== serine-threonine kinase receptor-associated protein (XP_003355612.1), Sus scrofa ==

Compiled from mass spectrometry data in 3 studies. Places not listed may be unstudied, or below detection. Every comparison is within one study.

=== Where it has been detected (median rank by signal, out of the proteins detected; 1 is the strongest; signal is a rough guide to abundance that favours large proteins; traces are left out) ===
muscle satellite cells; no. 660 of 2700 (1 study)
heart; no. 830 of 1700 (1 study)
skeletal muscle; no. 850 of 1800 (2 studies, 660 to 1000)
skeletal muscle (upper arm); no. 940 of 1600 (1 study)
skeletal muscle (thigh); no. 1000 of 1700 (1 study)